# Hexose disaccharide

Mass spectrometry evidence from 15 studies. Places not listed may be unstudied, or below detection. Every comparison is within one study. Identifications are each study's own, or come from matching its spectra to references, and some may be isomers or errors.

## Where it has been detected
- blood plasma (Homo sapiens)	2 studies
- uterine fluid (Bos taurus)	1 study
- protonema (Ceratodon purpureus)	1 study
- root (Cynodon transvaalensis with Belonolaimus longicaudatus)	1 study
- blood serum (Homo sapiens)	1 study
- AML cell lines (Homo sapiens)	1 study
- liver (Homo sapiens)	1 study
- cerebrospinal fluid (Homo sapiens)	1 study
- liver (Mus musculus)	1 study
- feces (Mus musculus)	1 study
- feces (Mus musculus with Limosilactobacillus reuteri)	1 study
- flag leaf (Triticum aestivum)	1 study
- endosperm (Zea mays)	1 study
- kernel (Zea mays)	1 study
- stromatolite mat (microbial community)	1 study
- dental plaque (microbial community with Homo sapiens)	1 study

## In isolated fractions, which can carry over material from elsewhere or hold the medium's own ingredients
- cultured cells, ethyl acetate extract of culture broth (Escherichia coli)	1 study